# Human mobilized-blood CD34+ cells after 14 days on 3D PDMS scaffolds compared with uncultured cells [1-377 of 1131]

Hematopoietic stem and progenitor cells enriched for CD34 from the mobilized peripheral blood of healthy donors were grown for 14 days on porous 3D scaffolds of polydimethylsiloxane designed to resemble bone marrow structure, and compared with the cells before culture. The expansion medium contained SCF, TPO, FLT3 ligand, IL-3 and valproic acid, a histone deacetylase inhibitor. Changes therefore reflect two weeks of cytokine-driven culture, not the scaffold alone.

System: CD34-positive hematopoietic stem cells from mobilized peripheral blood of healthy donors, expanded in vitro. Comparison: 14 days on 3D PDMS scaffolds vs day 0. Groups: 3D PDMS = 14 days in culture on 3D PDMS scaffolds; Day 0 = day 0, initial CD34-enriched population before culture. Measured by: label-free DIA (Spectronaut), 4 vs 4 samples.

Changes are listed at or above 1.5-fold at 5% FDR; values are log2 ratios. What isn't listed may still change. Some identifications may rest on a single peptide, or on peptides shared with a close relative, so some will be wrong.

Of 6787 proteins tested, 603 were higher and 528 lower in “3D PDMS” than in “Day 0”.

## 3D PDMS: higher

| Gene | Description | Log2 fold change |
| --- | --- | --- |
| RHAG | Ammonium transporter Rh type A | +4.2 |
| TPSB2/TPSAB1 | Tryptase beta-2 | +3.7 |
| AZU1 | Azurocidin | +3.4 |
| GGT1 | Glutathione hydrolase 1 proenzyme | +2.9 |
| CPA3 | Mast cell carboxypeptidase A | +2.9 |
| BPI | Bactericidal permeability-increasing protein | +2.9 |
| TUBB2A | Tubulin beta-2A chain | +2.8 |
| FCGR2B | Low affinity immunoglobulin gamma Fc region receptor II-b | +2.8 |
| PRG2 | Bone marrow proteoglycan | +2.8 |
| MYL4 | Myosin light chain 4 | +2.7 |
| SLC67A1 | Solute carrier family 67 member A1 | +2.7 |
| HPGD | 15-hydroxyprostaglandin dehydrogenase [NAD(+)] | +2.7 |
| EPX | Eosinophil peroxidase | +2.7 |
| CALB2 | Calretinin | +2.5 |
| GM2A | Ganglioside GM2 activator | +2.5 |
| LGALS3 | Galectin-3 | +2.5 |
| RNASE2 | Non-secretory ribonuclease | +2.4 |
| IL1RN | Interleukin-1 receptor antagonist protein | +2.4 |
| TP53I11 | Tumor protein p53-inducible protein 11 | +2.3 |
| FCRLA | Fc receptor-like A | +2.3 |
| HPGDS | Hematopoietic prostaglandin D synthase | +2.2 |
| HCK | Tyrosine-protein kinase HCK | +2.2 |
| RAB26 | Ras-related protein Rab-26 | +2.2 |
| SELPLG | P-selectin glycoprotein ligand 1 | +2.1 |
| GLUL | Glutamine synthetase | +2.1 |
| VWA5A | von Willebrand factor A domain-containing protein 5A | +2.1 |
| DOK2 | Docking protein 2 | +2.1 |
| ENTPD1 | Ectonucleoside triphosphate diphosphohydrolase 1 | +2.1 |
| PROS1 | Vitamin K-dependent protein S | +2.1 |
| PGM5 | Phosphoglucomutase-like protein 5 | +2.1 |
| S100A13 | Protein S100-A13 | +2.1 |
| CA1 | Carbonic anhydrase 1 | +2.1 |
| SMIM1 | Small integral membrane protein 1 | +2.0 |
| AKR1C2 | Aldo-keto reductase family 1 member C2 | +2.0 |
| APOE | Apolipoprotein E | +2.0 |
| RAB6B | Ras-related protein Rab-6B | +2.0 |
| QPRT | Nicotinate-nucleotide pyrophosphorylase [carboxylating] | +2.0 |
| RNASE3 | Eosinophil cationic protein | +2.0 |
| LYZ | Lysozyme C | +2.0 |
| OTULINL | Inactive ubiquitin thioesterase OTULINL | +2.0 |
| SKAP1 | Src kinase-associated phosphoprotein 1 | +2.0 |
| CPQ | Carboxypeptidase Q | +1.9 |
| S100A11 | Protein S100-A11 | +1.9 |
| GALC | Galactocerebrosidase | +1.9 |
| LIPA | Lysosomal acid lipase/cholesteryl ester hydrolase | +1.9 |
| APOBR | Apolipoprotein B receptor | +1.9 |
| LGALS1 | Galectin-1 | +1.9 |
| GALNT3 | Polypeptide N-acetylgalactosaminyltransferase 3 | +1.9 |
| SLC17A5 | Sialin | +1.9 |
| ENO2 | Gamma-enolase | +1.9 |
| MSMO1 | Methylsterol monooxygenase 1 | +1.9 |
| CTSH | Pro-cathepsin H | +1.9 |
| SEC14L2 | SEC14-like protein 2 | +1.9 |
| ACSL4 | Long-chain-fatty-acid--CoA ligase 4 | +1.9 |
| RILPL1 | RILP-like protein 1 | +1.8 |
| SPTA1 | Spectrin alpha chain, erythrocytic 1 | +1.8 |
| SUCNR1 | Succinate receptor 1 | +1.8 |
| CKB | Creatine kinase B-type | +1.8 |
| ATG4A | Cysteine protease ATG4A | +1.8 |
| DHCR7 | 7-dehydrocholesterol reductase | +1.8 |
| ELANE | Neutrophil elastase | +1.8 |
| GCSAML | Germinal center-associated signaling and motility-like protein | +1.8 |
| CYP4F12 | Cytochrome P450 4F12 | +1.8 |
| ARG2 | Arginase-2, mitochondrial | +1.8 |
| CHDH | Choline dehydrogenase, mitochondrial | +1.7 |
| AHSP | Alpha-hemoglobin-stabilizing protein | +1.7 |
| P4HA1 | Prolyl 4-hydroxylase subunit alpha-1 | +1.7 |
| GNG2 | Guanine nucleotide-binding protein G(I)/G(S)/G(O) subunit gamma-2 | +1.7 |
| ALDOC | Fructose-bisphosphate aldolase C | +1.7 |
| NPC2 | NPC intracellular cholesterol transporter 2 | +1.7 |
| CTSG | Cathepsin G | +1.7 |
| HYAL3 | Hyaluronidase-3 | +1.7 |
| CD63 | CD63 antigen | +1.7 |
| S100A6 | Protein S100-A6 | +1.7 |
| BCL2L11 | Bcl-2-like protein 11 | +1.7 |
| MVD | Diphosphomevalonate decarboxylase | +1.7 |
| LSS | Lanosterol synthase | +1.7 |
| SERPINB10 | Serpin B10 | +1.7 |
| CST3 | Cystatin-C | +1.7 |
| PALLD | Palladin | +1.7 |
| CST7 | Cystatin-F | +1.7 |
| CAMK1 | Calcium/calmodulin-dependent protein kinase type 1 | +1.7 |
| FYB1 | FYN-binding protein 1 | +1.6 |
| HSPG2 | Basement membrane-specific heparan sulfate proteoglycan core protein | +1.6 |
| ALOX5AP | Arachidonate 5-lipoxygenase-activating protein | +1.6 |
| CORO2A | Coronin-2A | +1.6 |
| TUBB2B | Tubulin beta-2B chain | +1.6 |
| PKLR | Pyruvate kinase PKLR | +1.6 |
| ANKS3 | Ankyrin repeat and SAM domain-containing protein 3 | +1.6 |
| RTN2 | Reticulon-2 | +1.6 |
| RAB44 | Ras-related protein Rab-44 | +1.6 |
| RANGRF | Ran guanine nucleotide release factor | +1.6 |
| CPOX | Oxygen-dependent coproporphyrinogen-III oxidase, mitochondrial | +1.6 |
| VSIR | V-type immunoglobulin domain-containing suppressor of T-cell activation | +1.6 |
| EBP | 3-beta-hydroxysteroid-Delta(8),Delta(7)-isomerase | +1.6 |
| ITGAX | Integrin alpha-X | +1.6 |
| LDHD | Probable D-lactate dehydrogenase, mitochondrial | +1.6 |
| DIPK2A | Divergent protein kinase domain 2A | +1.6 |
| ALPL | Alkaline phosphatase, tissue-nonspecific isozyme | +1.6 |
| PIK3CB | Phosphatidylinositol 4,5-bisphosphate 3-kinase catalytic subunit beta isoform | +1.6 |
| SLC2A1 | Solute carrier family 2, facilitated glucose transporter member 1 | +1.6 |
| BNIP3L | BCL2/adenovirus E1B 19 kDa protein-interacting protein 3-like | +1.6 |
| CTBS | Di-N-acetylchitobiase | +1.6 |
| AK4 | Adenylate kinase 4, mitochondrial | +1.6 |
| TPCN1 | Two pore channel protein 1 | +1.6 |
| SLC16A3 | Monocarboxylate transporter 4 | +1.5 |
| TMEM164 | Transmembrane protein 164 | +1.5 |
| AKAP12 | A-kinase anchor protein 12 | +1.5 |
| CREG1 | Protein CREG1 | +1.5 |
| GALE | UDP-glucose 4-epimerase | +1.5 |
| PRTN3 | Myeloblastin | +1.5 |
| SMPD1 | Sphingomyelin phosphodiesterase | +1.5 |
| ACSS2 | Acetyl-coenzyme A synthetase, cytoplasmic | +1.5 |
| EGLN1 | Egl nine homolog 1 | +1.5 |
| SPDL1 | Protein Spindly | +1.5 |
| SERPINE2 | Glia-derived nexin | +1.5 |
| BTK | Tyrosine-protein kinase BTK | +1.5 |
| TST | Thiosulfate sulfurtransferase | +1.5 |
| PPP1R13L | RelA-associated inhibitor | +1.5 |
| GATM | Glycine amidinotransferase, mitochondrial | +1.5 |
| OSTM1 | Osteopetrosis-associated transmembrane protein 1 | +1.5 |
| TXNIP | Thioredoxin-interacting protein | +1.5 |
| REEP5 | Receptor expression-enhancing protein 5 | +1.4 |
| ARHGAP18 | Rho GTPase-activating protein 18 | +1.4 |
| TTC39B | Tetratricopeptide repeat protein 39B | +1.4 |
| CRIP2 | Cysteine-rich protein 2 | +1.4 |
| IL18 | Interleukin-18 | +1.4 |
| GMPR | GMP reductase 1 | +1.4 |
| CTSL | Procathepsin L | +1.4 |
| MTHFR | Methylenetetrahydrofolate reductase (NADPH) | +1.4 |
| SIGLEC6 | Sialic acid-binding Ig-like lectin 6 | +1.4 |
| FCER1A | High affinity immunoglobulin epsilon receptor subunit alpha | +1.4 |
| MPO | Myeloperoxidase | +1.4 |
| CD36 | Platelet glycoprotein 4 | +1.4 |
| FCGR2A | Low affinity immunoglobulin gamma Fc region receptor II-a | +1.4 |
| SLC30A7 | Zinc transporter 7 | +1.4 |
| CD300A | CMRF35-like molecule 8 | +1.4 |
| DNAJC5 | DnaJ homolog subfamily C member 5 | +1.4 |
| CRELD2 | Protein disulfide isomerase CRELD2 | +1.4 |
| NIBAN2 | Protein Niban 2 | +1.4 |
| DBI | Acyl-CoA-binding protein | +1.4 |
| ITGB2 | Integrin beta-2 | +1.4 |
| DNASE2 | Deoxyribonuclease-2-alpha | +1.4 |
| EEF1A2 | Elongation factor 1-alpha 2 | +1.3 |
| PIK3AP1 | Phosphoinositide 3-kinase adapter protein 1 | +1.3 |
| FN3K | Fructosamine-3-kinase | +1.3 |
| GNS | N-acetylglucosamine-6-sulfatase | +1.3 |
| PRKAR2B | cAMP-dependent protein kinase type II-beta regulatory subunit | +1.3 |
| MAN2B1 | Lysosomal alpha-mannosidase | +1.3 |
| ADGRG3 | Adhesion G protein-coupled receptor G3 | +1.3 |
| TCEAL2 | Transcription elongation factor A protein-like 2 | +1.3 |
| REEP6 | Receptor expression-enhancing protein 6 | +1.3 |
| ITGAL | Integrin alpha-L | +1.3 |
| AACS | Acetoacetyl-CoA synthetase | +1.3 |
| DIAPH1 | Protein diaphanous homolog 1 | +1.3 |
| FUT11 | GDP-fucose protein O-fucosyltransferase 4 | +1.3 |
| TBPL1 | TATA box-binding protein-like 1 | +1.3 |
| APAF1 | Apoptotic protease-activating factor 1 | +1.3 |
| DMTN | Dematin | +1.3 |
| GNPDA1 | Glucosamine-6-phosphate deaminase 1 | +1.3 |
| CTSZ | Cathepsin Z | +1.3 |
| P2RX4 | P2X purinoceptor 4 | +1.3 |
| PEPD | Xaa-Pro dipeptidase | +1.3 |
| LPCAT2 | Lysophosphatidylcholine acyltransferase 2 | +1.3 |
| PI4K2A | Phosphatidylinositol 4-kinase type 2-alpha | +1.3 |
| MYDGF | Myeloid-derived growth factor | +1.3 |
| CAPG | Macrophage-capping protein | +1.3 |
| ADA2 | Adenosine deaminase 2 | +1.3 |
| SLC44A1 | Choline transporter-like protein 1 | +1.3 |
| ERO1A | ERO1-like protein alpha | +1.3 |
| CPVL | Probable serine carboxypeptidase CPVL | +1.3 |
| PINX1 | PIN2/TERF1-interacting telomerase inhibitor 1 | +1.3 |
| GLA | Alpha-galactosidase A | +1.2 |
| PFKFB4 | 6-phosphofructo-2-kinase/fructose-2,6-bisphosphatase 4 | +1.2 |
| MTFP1 | Mitochondrial fission process protein 1 | +1.2 |
| WIPI1 | WD repeat domain phosphoinositide-interacting protein 1 | +1.2 |
| NCS1 | Neuronal calcium sensor 1 | +1.2 |
| CTSD | Cathepsin D | +1.2 |
| NUDT4 | Diphosphoinositol polyphosphate phosphohydrolase 2 | +1.2 |
| CKAP4 | Cytoskeleton-associated protein 4 | +1.2 |
| MANF | Mesencephalic astrocyte-derived neurotrophic factor | +1.2 |
| LRPAP1 | Alpha-2-macroglobulin receptor-associated protein | +1.2 |
| DPCD | Protein DPCD | +1.2 |
| RASSF5 | Ras association domain-containing protein 5 | +1.2 |
| ALOX5 | Polyunsaturated fatty acid 5-lipoxygenase | +1.2 |
| SGMS1 | Phosphatidylcholine:ceramide cholinephosphotransferase 1 | +1.2 |
| RAB11FIP1 | Rab11 family-interacting protein 1 | +1.2 |

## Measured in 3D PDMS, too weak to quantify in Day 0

| Gene | Name | Replicates detected |
| --- | --- | --- |
| MME | Neprilysin | 4/4 |

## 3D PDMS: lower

| Gene | Protein name | Log2 fold change |
| --- | --- | --- |
| DEFA1/DEFA3 | Neutrophil defensin 1 | -4.9 |
| DDX60 | Probable ATP-dependent RNA helicase DDX60 | -3.4 |
| SELP | P-selectin | -2.8 |
| AIF1L | Allograft inflammatory factor 1-like | -2.7 |
| HOXA10 | Homeobox protein Hox-A10 | -2.7 |
| ZNF185 | Zinc finger protein 185 | -2.7 |
| GPATCH4 | G patch domain-containing protein 4 | -2.6 |
| ZNF664 | Zinc finger protein 664 | -2.4 |
| RBPMS | RNA-binding protein with multiple splicing | -2.4 |
| MEIS1 | Homeobox protein Meis1 | -2.4 |
| ERG | Transcriptional regulator ERG | -2.4 |
| HMGA2 | High mobility group protein HMGI-C | -2.3 |
| DDX28 | Probable ATP-dependent RNA helicase DDX28 | -2.3 |
| IFITM3 | Interferon-induced transmembrane protein 3 | -2.1 |
| CPNE2 | Copine-2 | -2.1 |
| VWF | von Willebrand factor | -2.1 |
| ST3GAL1 | CMP-N-acetylneuraminate-beta-galactosamide-alpha-2,3-sialyltransferase 1 | -2.1 |
| CACTIN | Splicing factor Cactin | -2.0 |
| ZNF593 | Zinc finger protein 593 | -2.0 |
| SPATA20 | Spermatogenesis-associated protein 20 | -2.0 |
| NUBPL | Iron-sulfur cluster transfer protein NUBPL | -2.0 |
| BCL11A | BCL11 transcription factor A | -1.9 |
| BIN1 | Myc box-dependent-interacting protein 1 | -1.9 |
| SMAD5 | Mothers against decapentaplegic homolog 5 | -1.9 |
| AEBP2 | Zinc finger protein AEBP2 | -1.9 |
| GBP7 | Guanylate-binding protein 7 | -1.9 |
| CCDC137 | Coiled-coil domain-containing protein 137 | -1.9 |
| CENPV | Centromere protein V | -1.8 |
| C1orf52 | UPF0690 protein C1orf52 | -1.8 |
| AKNA | Microtubule organization protein AKNA | -1.8 |
| SLC39A14 | Metal cation symporter ZIP14 | -1.8 |
| ZNF644 | Zinc finger protein 644 | -1.8 |
| TCF4 | Transcription factor 4 | -1.8 |
| IFT140 | Intraflagellar transport protein 140 homolog | -1.8 |
| ING3 | Inhibitor of growth protein 3 | -1.7 |
| FHL1 | Four and a half LIM domains protein 1 | -1.7 |
| DTL | Denticleless protein homolog | -1.7 |
| USP13 | Ubiquitin carboxyl-terminal hydrolase 13 | -1.7 |
| ZKSCAN8 | Zinc finger protein with KRAB and SCAN domains 8 | -1.7 |
| NRIP1 | Nuclear receptor-interacting protein 1 | -1.7 |
| ENGASE | Cytosolic endo-beta-N-acetylglucosaminidase | -1.7 |
| PTPRCAP | Protein tyrosine phosphatase receptor type C-associated protein | -1.7 |
| ETV6 | Transcription factor ETV6 | -1.7 |
| TCF3 | Transcription factor E2-alpha | -1.7 |
| RPL22L1 | Ribosomal protein eL22-like | -1.6 |
| FSAF1 | 40S small subunit processome assembly factor 1 | -1.6 |
| CDCA7 | Cell division cycle-associated protein 7 | -1.6 |
| C11orf98 | Uncharacterized protein C11orf98 | -1.6 |
| SHQ1 | Protein SHQ1 homolog | -1.6 |
| GRAP | GRB2-related adapter protein | -1.6 |
| ZNF280C | Zinc finger protein 280C | -1.6 |
| SAMD1 | Sterile alpha motif domain-containing protein 1 | -1.6 |
| ELF2 | ETS-related transcription factor Elf-2 | -1.6 |
| DNMT3B | DNA (cytosine-5)-methyltransferase 3B | -1.6 |
| FPGS | Folylpolyglutamate synthase, mitochondrial | -1.6 |
| BUD23 | 18S rRNA (guanine-N(7))-methyltransferase | -1.5 |
| SFT2D3 | Vesicle transport protein SFT2C | -1.5 |
| LARP1B | La-related protein 1B | -1.5 |
| NPM1 | Nucleophosmin | -1.5 |
| FKBP11 | Peptidyl-prolyl cis-trans isomerase FKBP11 | -1.5 |
| L3MBTL2 | Lethal(3)malignant brain tumor-like protein 2 | -1.5 |
| CDK5RAP2 | CDK5 regulatory subunit-associated protein 2 | -1.5 |
| HNRNPA0 | Heterogeneous nuclear ribonucleoprotein A0 | -1.5 |
| TXNRD3 | Thioredoxin reductase 3 | -1.5 |
| KAT5 | Histone acetyltransferase KAT5 | -1.4 |
| TFPT | TCF3 fusion partner | -1.4 |
| PNCK | Calcium/calmodulin-dependent protein kinase type 1B | -1.4 |
| CNBP | CCHC-type zinc finger nucleic acid binding protein | -1.4 |
| DDX27 | Probable ATP-dependent RNA helicase DDX27 | -1.4 |
| RPS19BP1 | Active regulator of SIRT1 | -1.4 |
| SKP2 | S-phase kinase-associated protein 2 | -1.4 |
| GPX7 | Glutathione peroxidase 7 | -1.4 |
| ME3 | NADP-dependent malic enzyme, mitochondrial | -1.4 |
| BLM | RecQ-like DNA helicase BLM | -1.4 |
| SLC9A9 | Sodium/hydrogen exchanger 9 | -1.4 |
| URB1 | Nucleolar pre-ribosomal-associated protein 1 | -1.4 |
| LYL1 | Protein lyl-1 | -1.4 |
| TIPIN | TIMELESS-interacting protein | -1.4 |
| NOLC1 | Nucleolar and coiled-body phosphoprotein 1 | -1.4 |
| TENM2 | Teneurin-2 | -1.4 |
| NME4 | Nucleoside diphosphate kinase, mitochondrial | -1.4 |
| RPL39/RPL39P5 | Large ribosomal subunit protein eL39 | -1.4 |
| HMGA1 | High mobility group protein HMG-I/HMG-Y | -1.4 |
| YBX3 | Y-box-binding protein 3 | -1.4 |
| COQ8B | Atypical kinase COQ8B, mitochondrial | -1.4 |
| RPL36A | Large ribosomal subunit protein eL42 | -1.4 |
| ARID1B | AT-rich interactive domain-containing protein 1B | -1.4 |
| SDAD1 | Protein SDA1 homolog | -1.4 |
| BTF3 | Transcription factor BTF3 | -1.4 |
| PPFIBP1 | Liprin-beta-1 | -1.3 |
| SLX9 | Ribosome biogenesis protein SLX9 homolog | -1.3 |
| MZB1 | Marginal zone B- and B1-cell-specific protein | -1.3 |
| ENO3 | Beta-enolase | -1.3 |
| SETMAR | Histone-lysine N-methyltransferase SETMAR | -1.3 |
| UHRF1 | E3 ubiquitin-protein ligase UHRF1 | -1.3 |
| FYTTD1 | UAP56-interacting factor | -1.3 |
| MAZ | Myc-associated zinc finger protein | -1.3 |
| RBFOX3/RBFOX2/RBFOX1 | RNA binding protein fox-1 homolog 3 | -1.3 |
| AMDHD2 | N-acetylglucosamine-6-phosphate deacetylase | -1.3 |
| HIGD2A | HIG1 domain family member 2A, mitochondrial | -1.3 |
| THAP11 | THAP domain-containing protein 11 | -1.3 |
| SPTY2D1 | Protein SPT2 homolog | -1.3 |
| CCDC86 | Coiled-coil domain-containing protein 86 | -1.3 |
| MORF4L2 | Mortality factor 4-like protein 2 | -1.3 |
| URB2 | Unhealthy ribosome biogenesis protein 2 homolog | -1.3 |
| NOP14 | Nucleolar protein 14 | -1.3 |
| NOP53 | Ribosome biogenesis protein NOP53 | -1.3 |
| VPS72 | Vacuolar protein sorting-associated protein 72 homolog | -1.3 |
| ZNF22 | Zinc finger protein 22 | -1.3 |
| EPHX2 | Bifunctional epoxide hydrolase 2 | -1.3 |
| MED29 | Mediator of RNA polymerase II transcription subunit 29 | -1.2 |
| RP9 | Retinitis pigmentosa 9 protein | -1.2 |
| CASC3 | Protein CASC3 | -1.2 |
| RPL24 | Large ribosomal subunit protein eL24 | -1.2 |
| MGA | MAX gene-associated protein | -1.2 |
| SELL | L-selectin | -1.2 |
| CD302 | CD302 antigen | -1.2 |
| H3-3A | Histone H3.3 | -1.2 |
| NSA2 | Ribosome biogenesis protein NSA2 homolog | -1.2 |
| PDCD2L | Programmed cell death protein 2-like | -1.2 |
| SLC2A5 | Solute carrier family 2, facilitated glucose transporter member 5 | -1.2 |
| TMEM201 | Transmembrane protein 201 | -1.2 |
| ZNHIT6 | Box C/D snoRNA protein 1 | -1.2 |
| SARM1 | NAD(+) hydrolase SARM1 | -1.2 |
| NOL7 | U3 small nucleolar RNA-associated protein NOL7 | -1.2 |
| EP400 | E1A-binding protein p400 | -1.2 |
| NIFK | MKI67 FHA domain-interacting nucleolar phosphoprotein | -1.2 |
| HAAO | 3-hydroxyanthranilate 3,4-dioxygenase | -1.2 |
| ZNF579 | Zinc finger protein 579 | -1.2 |
| JPT2 | Jupiter microtubule associated homolog 2 | -1.2 |
| RUNX3 | Runt-related transcription factor 3 | -1.2 |
| HNRNPA1 | Heterogeneous nuclear ribonucleoprotein A1 | -1.2 |
| PWWP2A | PWWP domain-containing protein 2A | -1.2 |
| PQBP1 | Polyglutamine-binding protein 1 | -1.2 |
| TYMS | Thymidylate synthase | -1.2 |
| DTD2 | D-aminoacyl-tRNA deacylase 2 | -1.2 |
| ASB9 | Ankyrin repeat and SOCS box protein 9 | -1.2 |
| MFNG | Beta-1,3-N-acetylglucosaminyltransferase manic fringe | -1.2 |
| RNASEH2B | Ribonuclease H2 subunit B | -1.2 |
| SLC19A1 | Reduced folate transporter | -1.1 |
| ZNF806 | Zinc finger protein 806 | -1.1 |
| MECP2 | Methyl-CpG-binding protein 2 | -1.1 |
| RBM5 | RNA-binding protein 5 | -1.1 |
| DGLUCY | D-glutamate cyclase, mitochondrial | -1.1 |
| PHC2 | Polyhomeotic-like protein 2 | -1.1 |
| RRP15 | RRP15-like protein | -1.1 |
| UTP14A | U3 small nucleolar RNA-associated protein 14 homolog A | -1.1 |
| ISG20L2 | Interferon-stimulated 20 kDa exonuclease-like 2 | -1.1 |
| TSPYL1 | Testis-specific Y-encoded-like protein 1 | -1.1 |
| CDK6 | Cyclin-dependent kinase 6 | -1.1 |
| MPLKIP | M-phase-specific PLK1-interacting protein | -1.1 |
| CPSF4 | Cleavage and polyadenylation specificity factor subunit 4 | -1.1 |
| RPL35 | Large ribosomal subunit protein uL29 | -1.1 |
| GMNN | Geminin | -1.1 |
| OAS2 | 2'-5'-oligoadenylate synthase 2 | -1.1 |
| TIMM17A | Mitochondrial import inner membrane translocase subunit Tim17-A | -1.1 |
| COQ8A | Atypical kinase COQ8A, mitochondrial | -1.1 |
| TMX2 | Thioredoxin-related transmembrane protein 2 | -1.1 |
| SIRT1 | NAD-dependent protein deacetylase sirtuin-1 | -1.1 |
| ENG | Endoglin | -1.1 |
| ZKSCAN1 | Zinc finger protein with KRAB and SCAN domains 1 | -1.1 |
| NHP2 | H/ACA ribonucleoprotein complex subunit 2 | -1.1 |
| PAWR | PRKC apoptosis WT1 regulator protein | -1.1 |
| OAS3 | 2'-5'-oligoadenylate synthase 3 | -1.1 |
| RRS1 | Ribosome biogenesis regulatory protein homolog | -1.1 |
| EIF1 | Eukaryotic translation initiation factor 1 | -1.1 |
| DUS3L | tRNA-dihydrouridine(47) synthase [NAD(P)(+)]-like | -1.1 |
| NAP1L1 | Nucleosome assembly protein 1-like 1 | -1.1 |
| EXOG | Nuclease EXOG, mitochondrial | -1.1 |
| SET | Protein SET | -1.1 |
| BRD1 | Bromodomain-containing protein 1 | -1.1 |
| LLPH | Protein LLP homolog | -1.1 |
| ENDOG | Endonuclease G, mitochondrial | -1.1 |
| CUSTOS | Protein CUSTOS | -1.1 |
| DDX56 | Probable ATP-dependent RNA helicase DDX56 | -1.1 |
| ERAL1 | GTPase Era, mitochondrial | -1.1 |
| YBX1 | Y-box-binding protein 1 | -1.1 |
| GTPBP10 | GTP-binding protein 10 | -1.1 |
| RPL36AL | Ribosomal protein eL42-like | -1.1 |
| CEBPA | CCAAT/enhancer-binding protein alpha | -1.1 |
| HELLS | Lymphoid-specific helicase | -1.1 |
| MRFAP1 | MORF4 family-associated protein 1 | -1.1 |
| EXOSC5 | Exosome complex component RRP46 | -1.0 |
| DUSP11 | RNA/RNP complex-1-interacting phosphatase | -1.0 |
| POLE4 | DNA polymerase epsilon subunit 4 | -1.0 |
| ZDHHC13 | Palmitoyltransferase ZDHHC13 | -1.0 |
| CD37 | Leukocyte antigen CD37 | -1.0 |

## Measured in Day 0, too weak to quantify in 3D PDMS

| Gene | Description | Replicates detected |
| --- | --- | --- |
| TREML1 | Trem-like transcript 1 protein | 4/4 |
| SURF2 | Surfeit locus protein 2 | 4/4 |

Among the increases are mast-cell proteases (tryptase, CPA3), eosinophil proteins (EPX, PRG2, RNASE2, HPGDS), neutrophil granule proteins (azurocidin, BPI) and the erythroid RHAG, pointing to lineage differentiation in culture. HMGA2, ERG, MEIS1, HOXA10 and BCL11A, which are associated with immature progenitors, decrease. Platelet proteins (P-selectin, von Willebrand factor, TREML1) and neutrophil defensins are higher at day 0, probably from cells carried over in the starting preparation.